**Gallus gallus MYL6 (Myosin light polypeptide 6)**

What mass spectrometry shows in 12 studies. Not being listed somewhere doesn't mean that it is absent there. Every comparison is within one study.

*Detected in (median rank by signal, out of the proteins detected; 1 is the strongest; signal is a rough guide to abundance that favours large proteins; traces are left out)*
- embryonic fibroblasts — #56 of 2300 (1 study)
- midbrain — #290 of 5800 (1 study)
- brain — #380 of 6300 (1 study)
- chondrogenic micromass culture — #480 of 5900 (1 study)
- DT40 cells — #480 of 5100 (2 studies, 230 to 720)
- liver — #430 of 3300 (2 studies, 390 to 460)
- bursa of Fabricius (Gallus gallus with Reticuloendotheliosis virus) — #880 of 5600 (1 study)
- skeletal muscle — #400 of 1000 (1 study)
- breast muscle — #400 of 840 (2 studies, 59 to 740)

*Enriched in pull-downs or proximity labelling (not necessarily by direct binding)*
- anti-GFP pull-down of PCM1-GFP vs IgG control pull-down, in CEP152 knockout cells, in pull-downs of centriolar satellites from sucrose gradient fractions of chicken CEP152 knockout DT40 cells expressing PCM1-GFP: 18-fold (n=3)

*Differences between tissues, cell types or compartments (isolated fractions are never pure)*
- migrasomes (trypsin) vs cell body, in Gallus gallus embryo cells: 1.8-fold higher (n=2)